# ROB1 (Transcription factor ROB1), Candida albicans

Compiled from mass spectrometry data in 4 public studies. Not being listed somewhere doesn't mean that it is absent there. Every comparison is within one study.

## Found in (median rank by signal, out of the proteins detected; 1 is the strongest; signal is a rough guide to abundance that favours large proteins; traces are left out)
cultured cells	rank 2300 of 3900 (2 studies, 2000 to 2700)
bone marrow-derived macrophages (Mus musculus with Candida albicans)	rank 6100 of 9300 (1 study)

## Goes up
Spider medium vs YNB minimal medium — Candida albicans SC5314 cells — 7.2x (n=4)